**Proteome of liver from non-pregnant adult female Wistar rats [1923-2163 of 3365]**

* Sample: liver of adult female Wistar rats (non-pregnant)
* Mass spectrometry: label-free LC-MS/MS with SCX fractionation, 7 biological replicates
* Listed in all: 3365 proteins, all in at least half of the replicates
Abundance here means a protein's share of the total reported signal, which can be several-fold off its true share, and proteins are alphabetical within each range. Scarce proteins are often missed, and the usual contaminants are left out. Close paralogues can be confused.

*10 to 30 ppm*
* A0A0G2K1T8
* A0A0G2K8X3
* Abcc6
* Abcf2
* Abhd11
* Acbd3
* Acbd5
* Acmsd
* Adprs
* Agfg2
* Aip
* Aldh16a1
* Ankfy1
* Ano10
* Ap1s1
* Ap2s1
* Ap3m1
* Apom
* Arhgef12
* Armc1
* Atp6v0d1
* Atp6v1c1
* Atp6v1g1
* Atp6v1h
* Atxn10
* Atxn2l
* Aup1
* Basp1
* Bcl2l13
* Bet1
* Birc6
* Bola2
* C5h1orf50
* C8a
* C8b
* Capn1
* Capn2
* Ccdc93
* Cd163
* Cdc5l
* Celf1
* Ces2h
* Chid1
* Clptm1
* Coa3
* Col18a1
* Commd10
* Commd3
* Commd9
* Coq5
* Coro7
* Cr1l
* Ctsf
* Cyfip1
* Cyp2j3
* Cyp2t1
* Cyp3a1/Cyp3a2
* Cyp4a10
* Cyp7a1
* Czib
* Dap3
* Dcaf8
* Ddx39a
* Dkc1
* Dlg1
* Dnajb1
* Dnajb12
* Dync1li1
* Ecm1
* Ecpas
* Eif1a
* Elac2
* Elob
* Emc2
* Eml2
* Epb41l5
* Ergic1
* Erlec1
* Etfrf1
* Fcho2
* Fermt3
* Flii
* Fndc3a
* Fubp1
* Fus
* Fxn
* G6pc
* Gabarapl2
* Galt
* Gart
* Gba
* Gbf1
* Gla
* Gls
* Glyr1
* Gng12
* Gng5
* Golga2
* Golph3
* Gosr2
* Gpx3
* Gzma
* Hars2
* Hcfc1
* Hdac1
* Hmbs
* Hmgb3
* Hnrnpdl
* Hsd11b1
* Iba57
* Lamtor1
* Lclat1
* Lgmn
* Lims1
* Lrba
* Lyn
* Lyve1
* Lyz1
* Maip1
* Map2k4
* Mbl1
* Mcat
* Mdp1
* Metap2
* Mettl26
* Mien1
* Mipep
* Mt-co1
* Mta2
* Mtus1
* Mtx2
* Myo1e
* Naa11
* Naa50
* Nap1l1
* Nap1l4
* Ndufb6
* Nedd4
* Nfu1
* Nmral1
* Npc1
* Nrdc
* Nsun2
* Nt5c3a
* Nubp1
* Nudt9
* Ociad2
* Oxr1
* Pam16
* Parp10
* Parp3
* Pef1
* Pf4
* Pfdn5
* Pfdn6
* Pgm3
* Pgp
* Ppcs
* Ppm1b
* Ppp2r2a
* Ppp2r5a
* Ppp2r5d
* Ppp5c
* Ppp6r3
* Prkaa2
* Prrc1
* Prxl2b
* Ptgs1
* Ptma
* Rab43
* Rab8a
* Raf1
* Ranbp3
* Rdh10
* Rfk
* Rnf14
* Rnps1
* Rprd1b
* Rps29
* Rps6ka1
* Rtp4
* S100a9
* Scamp1
* Sdhc
* Sec16a
* Sec23ip
* Sec62
* Serpina4
* Serpind1
* Serpinf1
* Sfxn2
* Sgk2
* Shfl
* Siae
* Skic2
* Slc25a42
* Slc26a1
* Smap2
* Smc1a
* Snrnp70
* Snrpa
* Snrpa1
* Snrpd1
* Snx27
* Snx6
* Spcs2
* Srp19
* Srrm2
* Srrt
* Ssna1
* Stim1
* Stk24
* Stt3a
* Stx12
* Sypl1
* Tbc1d15
* Tbcb
* Thop1
* Thrap3
* Tinagl1
* Tjp2
* Tmem11
* Tmem126a
* Tmem33
* Tomm22
* Tpd52
* Tpd52l2
* Tpk1
* Ttgn1
* Tymp
* U2af1
* Uba3
* Uchl5
* Usp10
* Vps13c
* Vta1
* Washc1
* Washc5
* Yme1l1
* Zmpste24
* Znrd2